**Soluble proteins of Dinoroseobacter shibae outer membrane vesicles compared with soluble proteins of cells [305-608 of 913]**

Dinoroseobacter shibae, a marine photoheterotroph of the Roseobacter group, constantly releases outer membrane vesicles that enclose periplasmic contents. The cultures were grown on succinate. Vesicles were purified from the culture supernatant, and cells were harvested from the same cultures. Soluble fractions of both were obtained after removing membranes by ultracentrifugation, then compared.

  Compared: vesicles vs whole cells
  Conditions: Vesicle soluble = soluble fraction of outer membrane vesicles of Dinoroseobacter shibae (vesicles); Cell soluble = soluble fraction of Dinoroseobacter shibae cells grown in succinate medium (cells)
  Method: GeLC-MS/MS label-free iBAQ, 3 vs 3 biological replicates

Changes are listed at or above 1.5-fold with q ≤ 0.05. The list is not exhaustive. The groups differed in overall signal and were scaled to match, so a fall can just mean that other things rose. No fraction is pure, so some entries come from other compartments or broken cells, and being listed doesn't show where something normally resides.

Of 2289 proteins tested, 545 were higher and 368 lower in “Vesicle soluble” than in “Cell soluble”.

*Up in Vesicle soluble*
gene or accession,name,factor
Dshi_2075,DUF302 domain-containing protein,35×
Dshi_1659,metal ABC transporter substrate-binding[Dinoroseobacter shibae DFL-12 DSM 16493],35×
Dshi_0573,hemin-binding periplasmic protein hmuT[Dinoroseobacter shibae DFL-12 DSM 16493],35×
Dshi_1570,Lipoprotein,34×
Dshi_0279,Lipoprotein,34×
Dshi_0873,PEP-CTERM protein-sorting domain-containing protein,34×
Dshi_0044,DUF3576 domain-containing protein,34×
Dshi_3381,POTRA domain-containing protein,33×
Dshi_3212,oxidoreductase molybdopterin binding[Dinoroseobacter shibae DFL-12 DSM 16493],33×
Dshi_0607,TRAP dicarboxylate transporter- DctP subunit[Dinoroseobacter shibae DFL-12 DSM 16493],33×
Dshi_3105,CDP-diacylglycerol--glycerol-3-phosphate[Dinoroseobacter shibae DFL-12 DSM 16493],33×
Dshi_1110,conserved hypothetical protein[Dinoroseobacter shibae DFL-12 DSM 16493],33×
Dshi_1017,TonB-dependent heme/hemoglobin receptor family[Dinoroseobacter shibae DFL-12 DSM 16493],33×
Dshi_0058,outer membrane lipoprotein carrier protein[Dinoroseobacter shibae DFL-12 DSM 16493],32×
Dshi_2679,putative ABC transporter permease[Dinoroseobacter shibae DFL-12 DSM 16493],32×
Dshi_4203,TRAP transporter - DctP subunit precursor[Dinoroseobacter shibae DFL-12 DSM 16493],32×
Dshi_1727,SPOR domain-containing protein,32×
Dshi_3968,cation efflux protein[Dinoroseobacter shibae DFL-12 DSM 16493],32×
Dshi_1564,Ysc84 actin-binding domain-containing protein,31×
Dshi_3338,penicillin-insensitive murein endopeptidase[Dinoroseobacter shibae DFL-12 DSM 16493],31×
Dshi_3126,putative periplasmic iron-binding protein[Dinoroseobacter shibae DFL-12 DSM 16493],31×
Dshi_3108,putative protein-disulfide isomerase[Dinoroseobacter shibae DFL-12 DSM 16493],30×
Dshi_1145,SURF1-like protein,30×
Dshi_0360,DUF3035 domain-containing protein,30×
Dshi_0993,TRAP transporter solute receptor[Dinoroseobacter shibae DFL-12 DSM 16493],30×
Dshi_1953,putative hydrolase[Dinoroseobacter shibae DFL-12 DSM 16493],30×
Dshi_1165,pyrrolo-quinoline quinone[Dinoroseobacter shibae DFL-12 DSM 16493],29×
Dshi_2031,putative TRAP-type C4-dicarboxylate transport[Dinoroseobacter shibae DFL-12 DSM 16493],29×
Dshi_0627,basic organic compound ABC-transporter[Dinoroseobacter shibae DFL-12 DSM 16493],29×
Dshi_2943,DUF2125 domain-containing protein,28×
Dshi_0540,NnrU family protein[Dinoroseobacter shibae DFL-12 DSM 16493],28×
Dshi_2414,conserved hypothetical protein[Dinoroseobacter shibae DFL-12 DSM 16493],28×
Dshi_0802,tripartite ATP-independent periplasmic[Dinoroseobacter shibae DFL-12 DSM 16493],28×
ccmE,Cytochrome c-type biogenesis protein CcmE,28×
Dshi_0199,signal peptidase I[Dinoroseobacter shibae DFL-12 DSM 16493],28×
Dshi_1498,putative membrane-associated zinc[Dinoroseobacter shibae DFL-12 DSM 16493],28×
Dshi_0894,peptidoglycan-binding domain 1 protein[Dinoroseobacter shibae DFL-12 DSM 16493],27×
Dshi_2669,Sel1 domain protein repeat-containing protein,27×
Dshi_4155,Ig-like SoxY domain-containing protein,27×
Dshi_1043,TRAP dicarboxylate transporter- DctP subunit[Dinoroseobacter shibae DFL-12 DSM 16493],27×
Dshi_0485,MSP domain-containing protein,27×
Dshi_0673,Lipoprotein,27×
Dshi_2174,putative phage major capsid protein[Dinoroseobacter shibae DFL-12 DSM 16493],26×
Dshi_2097,hypothetica protein[Dinoroseobacter shibae DFL-12 DSM 16493],26×
Dshi_4226,Rhodanese domain-containing protein,25×
Dshi_2288,putative TRAP transporter solute receptor[Dinoroseobacter shibae DFL-12 DSM 16493],25×
Dshi_1287,protein of unknown function DUF395 YeeE/YedE[Dinoroseobacter shibae DFL-12 DSM 16493],25×
Dshi_2022,Tat pathway signal sequence domain protein,25×
Dshi_2671,SsuA/THI5-like domain-containing protein,24×
Dshi_4189,ABC-type nitrate/sulfonate/bicarbonate transport[Dinoroseobacter shibae DFL-12 DSM 16493],24×
Dshi_3596,multicopper oxidase[Dinoroseobacter shibae DFL-12 DSM 16493],24×
Dshi_3082,Thiol:disulfide interchange protein DsbD N-terminal domain-containing protein,24×
Dshi_3826,enoyl-CoA hydratase (PaaF) and 3-hydroxyacyl-CoA[Dinoroseobacter shibae DFL-12 DSM 16493],24×
Dshi_1716,Outer membrane protein assembly factor BamE domain-containing protein,24×
Dshi_1773,putative metalloprotease[Dinoroseobacter shibae DFL-12 DSM 16493],23×
Dshi_2052,Hemin uptake protein hemP,23×
Dshi_2636,putative bacteriochlorophyll synthase 23 kDa[Dinoroseobacter shibae DFL-12 DSM 16493],23×
Dshi_1518,Inner-membrane translocator,23×
Dshi_4208,Phospholipase A2,23×
Dshi_0338,metallo-beta-lactamase family protein[Dinoroseobacter shibae DFL-12 DSM 16493],23×
Dshi_3251,flagellar basal-body rod protein FlgF[Dinoroseobacter shibae DFL-12 DSM 16493],22×
Dshi_0030,putative thiol-disulfide oxidoreductase D[Dinoroseobacter shibae DFL-12 DSM 16493],22×
Dshi_1169,N-acetylmuramoyl-L-alanine amidase[Dinoroseobacter shibae DFL-12 DSM 16493],22×
ctaA,Heme A synthase,22×
Dshi_0254,ribonuclease T2[Dinoroseobacter shibae DFL-12 DSM 16493],22×
Dshi_3783,cytochrome c-like protein[Dinoroseobacter shibae DFL-12 DSM 16493],22×
Dshi_3870,peptidase S1 and S6 chymotrypsin/Hap[Dinoroseobacter shibae DFL-12 DSM 16493],22×
Dshi_3261,Magnesium transporter MgtE intracellular domain-containing protein,22×
Dshi_3958,DSBA oxidoreductase[Dinoroseobacter shibae DFL-12 DSM 16493],22×
Dshi_1220,Tripartite tricarboxylate transporter substrate binding protein,22×
Dshi_0082,Endonuclease/exonuclease/phosphatase domain-containing protein,22×
Dshi_4171,periplasmic glucan biosynthesis protein MdoG[Dinoroseobacter shibae DFL-12 DSM 16493],22×
Dshi_2716,Uncharacterized protein,21×
Dshi_0864,(2Fe-2S)-binding domain protein[Dinoroseobacter shibae DFL-12 DSM 16493],21×
Dshi_4165,NMT1/THI5 like domain protein[Dinoroseobacter shibae DFL-12 DSM 16493],21×
Dshi_3542,PuhC protein[Dinoroseobacter shibae DFL-12 DSM 16493],21×
Dshi_0150,putative lytic transglycosylase catalytic[Dinoroseobacter shibae DFL-12 DSM 16493],21×
Dshi_1737,Uncharacterized protein,21×
Dshi_2752,TRAP dicarboxylate transporter[Dinoroseobacter shibae DFL-12 DSM 16493],21×
Dshi_0790,Type IV pilus biogenesis,20×
Dshi_3267,flagellar biosynthesis protein FliP[Dinoroseobacter shibae DFL-12 DSM 16493],20×
Dshi_3335,protein of unknown function YGGT[Dinoroseobacter shibae DFL-12 DSM 16493],20×
Dshi_0623,oxidoreductase molybdopterin binding[Dinoroseobacter shibae DFL-12 DSM 16493],20×
Dshi_3056,ABC transporter related[Dinoroseobacter shibae DFL-12 DSM 16493],20×
Dshi_1610,Antifreeze glycopeptide polyprotein,20×
Dshi_4154,beta-lactamase domain protein[Dinoroseobacter shibae DFL-12 DSM 16493],20×
Dshi_0471,beta-lactamase domain protein[Dinoroseobacter shibae DFL-12 DSM 16493],19×
Dshi_3409,cytochrome c-type biogenesis protein CycL[Dinoroseobacter shibae DFL-12 DSM 16493],19×
Dshi_1486,BCCT transporter[Dinoroseobacter shibae DFL-12 DSM 16493],19×
Dshi_3480,transcriptional regulator ModE[Dinoroseobacter shibae DFL-12 DSM 16493],19×
Dshi_3568,Uncharacterized protein,19×
Dshi_3558,Uncharacterized protein,19×
Dshi_0618,Uncharacterized protein,19×
Dshi_2010,phosphonates import ATP-binding protein[Dinoroseobacter shibae DFL-12 DSM 16493],19×
Dshi_2941,Biopolymer transporter ExbB,19×
Dshi_0656,ABC peptide transporter[Dinoroseobacter shibae DFL-12 DSM 16493],19×
Dshi_0594,rod shape-determining protein MreC[Dinoroseobacter shibae DFL-12 DSM 16493],18×
Dshi_2294,PQQ dehydrogenase family protein[Dinoroseobacter shibae DFL-12 DSM 16493],18×
Dshi_2673,quinoprotein ethanol dehydrogenase precursor[Dinoroseobacter shibae DFL-12 DSM 16493],18×
Dshi_0390,D-ribose-binding periplasmic protein precursor[Dinoroseobacter shibae DFL-12 DSM 16493],18×
Dshi_1565,acylase precursor[Dinoroseobacter shibae DFL-12 DSM 16493],18×
Dshi_1625,Yip1 domain-containing protein,18×
Dshi_2694,putative cytochrome c family protein[Dinoroseobacter shibae DFL-12 DSM 16493],18×
Dshi_2208,putative D-alanyl-D-alanine[Dinoroseobacter shibae DFL-12 DSM 16493],18×
Dshi_4176,oxidoreductase FAD/NAD(P)-binding domain[Dinoroseobacter shibae DFL-12 DSM 16493],18×
Dshi_2663,Cytochrome c domain-containing protein,18×
Dshi_2353,Twin-arginine translocation pathway signal,18×
Dshi_0713,poly(3-hydroxybutyrate) depolymerase-like[Dinoroseobacter shibae DFL-12 DSM 16493],18×
Dshi_3346,multi-sensor hybrid histidine kinase[Dinoroseobacter shibae DFL-12 DSM 16493],18×
Dshi_3785,multicopper oxidase[Dinoroseobacter shibae DFL-12 DSM 16493],18×
Dshi_0566,Twin-arginine translocation pathway signal,17×
Dshi_2881,Uncharacterized protein,17×
Dshi_0141,toluene tolerance family protein[Dinoroseobacter shibae DFL-12 DSM 16493],17×
Dshi_2005,putative cytochrome c peroxidase[Dinoroseobacter shibae DFL-12 DSM 16493],17×
Dshi_0832,Peptidase M48 Ste24p,17×
Dshi_0878,Uncharacterized protein,17×
Dshi_3379,flagellar hook protein FlgE[Dinoroseobacter shibae DFL-12 DSM 16493],17×
Dshi_0645,TRAP-type uncharacterized transport system,17×
Dshi_1704,putative high-affinity zinc uptake system[Dinoroseobacter shibae DFL-12 DSM 16493],16×
Dshi_2662,Solute-binding protein family 3/N-terminal domain-containing protein,16×
Dshi_3172,nitrite reductase protein N[Dinoroseobacter shibae DFL-12 DSM 16493],16×
Dshi_2072,putative Gluconate 2-dehydrogenase flavoprotein[Dinoroseobacter shibae DFL-12 DSM 16493],16×
Dshi_1540,protease[Dinoroseobacter shibae DFL-12 DSM 16493],16×
Dshi_2981,putative molydopterin binding oxidoreductase[Dinoroseobacter shibae DFL-12 DSM 16493],16×
Dshi_3102,Uncharacterized protein,16×
Dshi_0483,Leucine-binding protein domain-containing protein,15×
Dshi_0481,Sulphur oxidation protein SoxZ,15×
Dshi_1734,DUF1499 domain-containing protein,15×
Dshi_1052,spermidine/putrescine-binding periplasmic[Dinoroseobacter shibae DFL-12 DSM 16493],15×
Dshi_2806,putative sulfur oxidation protein[Dinoroseobacter shibae DFL-12 DSM 16493],15×
Dshi_1453,putative sulfonate/nitrate transport system[Dinoroseobacter shibae DFL-12 DSM 16493],15×
Dshi_1533,periplasmic binding protein[Dinoroseobacter shibae DFL-12 DSM 16493],15×
Dshi_3541,putative photosynthetic complex assembly[Dinoroseobacter shibae DFL-12 DSM 16493],15×
Dshi_4125,Uncharacterized protein,15×
Dshi_2859,Uncharacterized protein,15×
Dshi_3285,putative thioredoxin[Dinoroseobacter shibae DFL-12 DSM 16493],15×
Dshi_3147,DUF306 domain-containing protein,14×
Dshi_3255,flagellar basal body-associated protein FliL[Dinoroseobacter shibae DFL-12 DSM 16493],14×
Dshi_1588,DUF218 domain-containing protein,14×
Dshi_3304,DUF4198 domain-containing protein,14×
Dshi_2940,OmpA-like domain-containing protein,14×
Dshi_0565,Imelysin-like domain-containing protein,14×
Dshi_2293,secretion protein[Dinoroseobacter shibae DFL-12 DSM 16493],14×
Dshi_2803,putative 5-nucleotidase[Dinoroseobacter shibae DFL-12 DSM 16493],14×
Dshi_1343,Sec-independent translocation protein[Dinoroseobacter shibae DFL-12 DSM 16493],14×
Dshi_2352,DUF1800 domain-containing protein,14×
Dshi_0858,ABC transporter related[Dinoroseobacter shibae DFL-12 DSM 16493],14×
Dshi_2804,diheme cytochrome c[Dinoroseobacter shibae DFL-12 DSM 16493],14×
Dshi_0476,quinoprotein glucose dehydrogenase[Dinoroseobacter shibae DFL-12 DSM 16493],14×
Dshi_3407,thiol:disulfide interchange protein DsbD[Dinoroseobacter shibae DFL-12 DSM 16493],14×
Dshi_3326,TRAP transporter - DctP subunit[Dinoroseobacter shibae DFL-12 DSM 16493],13×
Dshi_2153,putative peptidyl-prolyl cis-trans isomerase[Dinoroseobacter shibae DFL-12 DSM 16493],13×

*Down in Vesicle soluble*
id,protein,factor
Dshi_3097,glutamate-cysteine ligase[Dinoroseobacter shibae DFL-12 DSM 16493],7.7×
Dshi_1410,protein of unknown function DUF442[Dinoroseobacter shibae DFL-12 DSM 16493],7.7×
Dshi_3917,Host attachment protein,7.6×
Dshi_2973,peptidyl-dipeptidase[Dinoroseobacter shibae DFL-12 DSM 16493],7.6×
Dshi_3020,succinyl-diaminopimelate desuccinylase[Dinoroseobacter shibae DFL-12 DSM 16493],7.5×
Dshi_0527,PTS-dependent dihydroxyacetone kinase[Dinoroseobacter shibae DFL-12 DSM 16493],7.5×
Dshi_0214,3-hydroxybutyryl-CoA dehydrogenase[Dinoroseobacter shibae DFL-12 DSM 16493],7.5×
Dshi_2882,succinyl-CoA ligase,7.5×
Dshi_0589,SseB protein N-terminal domain-containing protein,7.5×
Dshi_3867,Uncharacterized protein,7.4×
Dshi_2271,transcriptional regulator[Dinoroseobacter shibae DFL-12 DSM 16493],7.4×
Dshi_1557,putative DSBA oxidoreductase[Dinoroseobacter shibae DFL-12 DSM 16493],7.4×
Dshi_3046,Hydroxypyruvate reductase[Dinoroseobacter shibae DFL-12 DSM 16493],7.4×
Dshi_0737,heat shock protein DnaJ domain protein[Dinoroseobacter shibae DFL-12 DSM 16493],7.3×
Dshi_1069,Fe-S metabolism associated SufE[Dinoroseobacter shibae DFL-12 DSM 16493],7.2×
Dshi_3583,SSU ribosomal protein S30P / sigma 54 modulation[Dinoroseobacter shibae DFL-12 DSM 16493],7.1×
Dshi_0541,oxygen-independent coproporphyrinogen III[Dinoroseobacter shibae DFL-12 DSM 16493],7.1×
Dshi_2094,translation elongation factor P[Dinoroseobacter shibae DFL-12 DSM 16493],7.1×
Dshi_3394,oxidoreductase domain protein[Dinoroseobacter shibae DFL-12 DSM 16493],7.1×
Dshi_2771,guanine deaminase[Dinoroseobacter shibae DFL-12 DSM 16493],7×
Dshi_2883,2-oxoglutarate dehydrogenase E1 component[Dinoroseobacter shibae DFL-12 DSM 16493],7×
Dshi_0160,cobalamin biosynthesis protein CobW[Dinoroseobacter shibae DFL-12 DSM 16493],7×
Dshi_1798,anthranilate synthase component II[Dinoroseobacter shibae DFL-12 DSM 16493],7×
Dshi_2475,protein mraZ[Dinoroseobacter shibae DFL-12 DSM 16493],6.9×
Dshi_1554,putative isomerase[Dinoroseobacter shibae DFL-12 DSM 16493],6.9×
fabZ,3-hydroxyacyl-[acyl-carrier-protein] dehydratase FabZ,6.8×
Dshi_1723,2-deoxycytidine 5-triphosphate deaminase[Dinoroseobacter shibae DFL-12 DSM 16493],6.7×
Dshi_0502,cytoplasmic chaperone TorD family protein[Dinoroseobacter shibae DFL-12 DSM 16493],6.7×
Dshi_2884,dihydrolipoyllysine-residue succinyltransferase[Dinoroseobacter shibae DFL-12 DSM 16493],6.6×
Dshi_3722,AMP-dependent synthetase and ligase[Dinoroseobacter shibae DFL-12 DSM 16493],6.5×
acpP,Acyl carrier protein,6.5×
Dshi_0103,alcohol dehydrogenase class[Dinoroseobacter shibae DFL-12 DSM 16493],6.5×
Dshi_3300,transcriptional regulator[Dinoroseobacter shibae DFL-12 DSM 16493],6.5×
Dshi_1555,putative transcriptional regulator[Dinoroseobacter shibae DFL-12 DSM 16493],6.5×
Dshi_3812,"homogentisate 1,2-dioxygenase[Dinoroseobacter shibae DFL-12 DSM 16493]",6.5×
Dshi_2522,putative peroxiredoxin[Dinoroseobacter shibae DFL-12 DSM 16493],6.4×
Dshi_3713,TIGR02444 family protein,6.4×
Dshi_1151,Oxidoreductase,6.3×
Dshi_1835,putative transcriptional regulator[Dinoroseobacter shibae DFL-12 DSM 16493],6.3×
Dshi_1281,respiratory-chain NADH dehydrogenase domain 51[Dinoroseobacter shibae DFL-12 DSM 16493],6.3×
Dshi_0705,Glycosyltransferase 61 catalytic domain-containing protein,6.2×
Dshi_0316,phosphoglycolate phosphatase[Dinoroseobacter shibae DFL-12 DSM 16493],6.2×
Dshi_1193,cytochrome P450[Dinoroseobacter shibae DFL-12 DSM 16493],6.1×
Dshi_2737,glutathione reductase[Dinoroseobacter shibae DFL-12 DSM 16493],6.1×
tig,Trigger factor,6.1×
Dshi_1370,dihydropyrimidinase[Dinoroseobacter shibae DFL-12 DSM 16493],6.1×
ilvC,Ketol-acid reductoisomerase (NADP(+)),6.1×
aroE,Shikimate dehydrogenase (NADP(+)),6×
Dshi_2927,riboflavin biosynthesis protein[Dinoroseobacter shibae DFL-12 DSM 16493],6×
Dshi_1181,peptidase M20[Dinoroseobacter shibae DFL-12 DSM 16493],6×
Dshi_2947,homospermidine synthase[Dinoroseobacter shibae DFL-12 DSM 16493],6×
Dshi_0253,putative Acyl-CoA synthetases[Dinoroseobacter shibae DFL-12 DSM 16493],5.9×
Dshi_1909,Uracil-DNA glycosylase-like domain-containing protein,5.9×
Dshi_0838,acyl-CoA dehydrogenase domain protein[Dinoroseobacter shibae DFL-12 DSM 16493],5.9×
Dshi_2239,short-chain dehydrogenase/reductase SDR[Dinoroseobacter shibae DFL-12 DSM 16493],5.9×
Dshi_1693,"cobyrinic acid A,C-diamide synthase[Dinoroseobacter shibae DFL-12 DSM 16493]",5.9×
Dshi_0741,chromosomal replication initiator[Dinoroseobacter shibae DFL-12 DSM 16493],5.9×
Dshi_2871,putative thiol ester dehydrase/isomerase[Dinoroseobacter shibae DFL-12 DSM 16493],5.8×
Dshi_1600,monooxygenase[Dinoroseobacter shibae DFL-12 DSM 16493],5.8×
Dshi_0762,aminotransferase class I and II[Dinoroseobacter shibae DFL-12 DSM 16493],5.8×
Dshi_2216,Uncharacterized protein,5.8×
Dshi_1956,putative NAD-dependent epimerase/dehydratase[Dinoroseobacter shibae DFL-12 DSM 16493],5.8×
Dshi_3024,ADA regulatory protein[Dinoroseobacter shibae DFL-12 DSM 16493],5.7×
Dshi_3150,D-alanine aminotransferase[Dinoroseobacter shibae DFL-12 DSM 16493],5.7×
Dshi_1282,"formate dehydrogenase, alpha subunit[Dinoroseobacter shibae DFL-12 DSM 16493]",5.7×
Dshi_0931,alcohol dehydrogenase GroES domain protein[Dinoroseobacter shibae DFL-12 DSM 16493],5.7×
Dshi_3215,"CRISPR-associated protein, Cse1 family[Dinoroseobacter shibae DFL-12 DSM 16493]",5.7×
Dshi_3234,leucine aminopeptidase[Dinoroseobacter shibae DFL-12 DSM 16493],5.7×
Dshi_1985,aldo/keto reductase family protein[Dinoroseobacter shibae DFL-12 DSM 16493],5.7×
Dshi_1230,kynureninase[Dinoroseobacter shibae DFL-12 DSM 16493],5.5×
Dshi_2141,Tellurite resistance TerB family protein,5.5×
Dshi_1967,dihydrolipoyllysine-residue acetyltransferase[Dinoroseobacter shibae DFL-12 DSM 16493],5.5×
Dshi_2230,putative polyhydroxyalkonate synthesis[Dinoroseobacter shibae DFL-12 DSM 16493],5.5×
hisB,Imidazoleglycerol-phosphate dehydratase,5.5×
rpsT,Small ribosomal subunit protein bS20,5.5×
Dshi_0700,AMP-dependent synthetase and ligase[Dinoroseobacter shibae DFL-12 DSM 16493],5.5×
Dshi_2942,putative cation transport protein[Dinoroseobacter shibae DFL-12 DSM 16493],5.5×
Dshi_2127,Uncharacterized protein,5.4×
Dshi_2740,Lipoprotein,5.4×
Dshi_2739,putative thiamine pyrophosphokinase[Dinoroseobacter shibae DFL-12 DSM 16493],5.4×
Dshi_1681,putative Thioesterase/thiol ester[Dinoroseobacter shibae DFL-12 DSM 16493],5.4×
Dshi_0959,transcriptional regulator[Dinoroseobacter shibae DFL-12 DSM 16493],5.4×
Dshi_3233,NLP/P60 protein[Dinoroseobacter shibae DFL-12 DSM 16493],5.3×
Dshi_1070,DUF1638 domain-containing protein,5.2×
dapA,4-hydroxy-tetrahydrodipicolinate synthase,5.2×
Dshi_1172,peptide chain release factor 2[Dinoroseobacter shibae DFL-12 DSM 16493],5.1×
Dshi_0812,transcriptional regulator[Dinoroseobacter shibae DFL-12 DSM 16493],5.1×
Dshi_3554,adenylate kinase[Dinoroseobacter shibae DFL-12 DSM 16493],5.1×
Dshi_0248,quinone oxidoreductase putative PIG3[Dinoroseobacter shibae DFL-12 DSM 16493],5.1×
Dshi_3723,enoyl-CoA hydratase/isomerase[Dinoroseobacter shibae DFL-12 DSM 16493],5×
Dshi_3156,DUF2848 domain-containing protein,5×
Dshi_1779,acetolactate synthase isozyme 3 large subunit[Dinoroseobacter shibae DFL-12 DSM 16493],5×
Dshi_3419,amidase[Dinoroseobacter shibae DFL-12 DSM 16493],5×
Dshi_2249,N utilization substance protein B-like protein[Dinoroseobacter shibae DFL-12 DSM 16493],5×
frr,Ribosome-recycling factor,5×
Dshi_2839,Scaffold protein Nfu/NifU N-terminal domain-containing protein,4.9×
Dshi_0889,alanine racemase domain protein[Dinoroseobacter shibae DFL-12 DSM 16493],4.9×
Dshi_0532,transcriptional regulator[Dinoroseobacter shibae DFL-12 DSM 16493],4.8×
Dshi_2180,3-oxoacyl-[acyl-carrier-protein] synthase 2[Dinoroseobacter shibae DFL-12 DSM 16493],4.8×
lipB,Octanoyltransferase,4.7×
Dshi_2060,aconitate hydratase 2[Dinoroseobacter shibae DFL-12 DSM 16493],4.7×
Dshi_3565,arginine biosynthesis bifunctional protein ArgJ[Dinoroseobacter shibae DFL-12 DSM 16493],4.7×
Dshi_1666,putative flavohemoglobin[Dinoroseobacter shibae DFL-12 DSM 16493],4.7×
Dshi_1039,monooxygenase FAD-binding[Dinoroseobacter shibae DFL-12 DSM 16493],4.7×
Dshi_2183,malonyl CoA-acyl carrier protein transacylase[Dinoroseobacter shibae DFL-12 DSM 16493],4.7×
Dshi_0539,oxidoreductase[Dinoroseobacter shibae DFL-12 DSM 16493],4.7×
miaA,tRNA dimethylallyltransferase,4.6×
Dshi_1806,citrate synthase[Dinoroseobacter shibae DFL-12 DSM 16493],4.6×
Dshi_1836,Hedgehog/Intein (Hint) domain-containing protein,4.5×
Dshi_0888,pyridoxal-5-phosphate-dependent protein beta[Dinoroseobacter shibae DFL-12 DSM 16493],4.5×
Dshi_1817,pirin-like protein[Dinoroseobacter shibae DFL-12 DSM 16493],4.5×
Dshi_2029,HTH-type transcriptional repressor[Dinoroseobacter shibae DFL-12 DSM 16493],4.5×
Dshi_0212,two component transcriptional regulator[Dinoroseobacter shibae DFL-12 DSM 16493],4.5×
Dshi_1563,delta-aminolevulinic acid dehydratase[Dinoroseobacter shibae DFL-12 DSM 16493],4.5×
Dshi_1216,2-dehydropantoate 2-reductase[Dinoroseobacter shibae DFL-12 DSM 16493],4.4×
Dshi_2235,putative methionine synthase vitamin-B12[Dinoroseobacter shibae DFL-12 DSM 16493],4.4×
Dshi_1271,xylose isomerase domain protein TIM barrel[Dinoroseobacter shibae DFL-12 DSM 16493],4.3×
Dshi_3976,CagE TrbE VirB component of type IV transporter[Dinoroseobacter shibae DFL-12 DSM 16493],4.3×
murA,UDP-N-acetylglucosamine 1-carboxyvinyltransferase,4.3×
Dshi_0533,xylose isomerase domain protein TIM barrel[Dinoroseobacter shibae DFL-12 DSM 16493],4.3×
Dshi_0350,N-acetyltransferase domain-containing protein,4.3×
Dshi_4206,aminotransferase class IV[Dinoroseobacter shibae DFL-12 DSM 16493],4.3×
Dshi_2700,(S)-2-haloacid dehalogenase[Dinoroseobacter shibae DFL-12 DSM 16493],4.2×
Dshi_1769,phosphogluconate dehydratase[Dinoroseobacter shibae DFL-12 DSM 16493],4.2×
Dshi_2970,glyoxylate reductase[Dinoroseobacter shibae DFL-12 DSM 16493],4.2×
Dshi_0176,precorrin-4 C11-methyltransferase[Dinoroseobacter shibae DFL-12 DSM 16493],4.2×
rimO,Ribosomal protein uS12 methylthiotransferase RimO,4.2×
Dshi_4146,mannose-1-phosphate[Dinoroseobacter shibae DFL-12 DSM 16493],4.2×
Dshi_1544,short-chain dehydrogenase/reductase family[Dinoroseobacter shibae DFL-12 DSM 16493],4.2×
Dshi_1134,"3-oxoacid CoA-transferase, B subunit[Dinoroseobacter shibae DFL-12 DSM 16493]",4.2×
Dshi_2651,Purine nucleoside phosphorylase,4.2×
Dshi_0601,glutamine-dependent NAD(+) synthetase[Dinoroseobacter shibae DFL-12 DSM 16493],4.1×
Dshi_0826,malic protein NAD-binding[Dinoroseobacter shibae DFL-12 DSM 16493],4.1×
Dshi_1362,FAD-dependent pyridine nucleotide-disulphide[Dinoroseobacter shibae DFL-12 DSM 16493],4×
eno,Enolase,4×
mnmA,tRNA-specific 2-thiouridylase MnmA,4×
Dshi_1793,xanthine phosphoribosyltransferase[Dinoroseobacter shibae DFL-12 DSM 16493],4×
Dshi_1623,cysteine desulfurase[Dinoroseobacter shibae DFL-12 DSM 16493],4×
Dshi_1497,1-deoxy-D-xylulose 5-phosphate reductoisomerase[Dinoroseobacter shibae DFL-12 DSM 16493],3.9×
Dshi_1691,cobalamin (vitamin B12) biosynthesis CbiD[Dinoroseobacter shibae DFL-12 DSM 16493],3.9×
Dshi_1692,uroporphyrinogen-III C-methyltransferase[Dinoroseobacter shibae DFL-12 DSM 16493],3.9×
Dshi_0793,O-acetylhomoserine/O-acetylserine sulfhydrylase[Dinoroseobacter shibae DFL-12 DSM 16493],3.8×
Dshi_3204,polysaccharide deacetylase[Dinoroseobacter shibae DFL-12 DSM 16493],3.8×
Dshi_3868,UDP-glucose 4-epimerase[Dinoroseobacter shibae DFL-12 DSM 16493],3.8×
Dshi_1963,putative modular PKS system[Dinoroseobacter shibae DFL-12 DSM 16493],3.8×
Dshi_1182,5-aminolevulinic acid synthase[Dinoroseobacter shibae DFL-12 DSM 16493],3.8×
Dshi_0227,N-formylglutamate amidohydrolase[Dinoroseobacter shibae DFL-12 DSM 16493],3.8×
Dshi_3066,acetyl-CoA acetyltransferase[Dinoroseobacter shibae DFL-12 DSM 16493],3.8×
Dshi_3331,beta-ketothiolase[Dinoroseobacter shibae DFL-12 DSM 16493],3.8×
metG,Methionine--tRNA ligase,3.8×
Dshi_2197,hypothetical protein[Dinoroseobacter shibae DFL-12 DSM 16493],3.8×
Dshi_2334,fumarate hydratase class II[Dinoroseobacter shibae DFL-12 DSM 16493],3.8×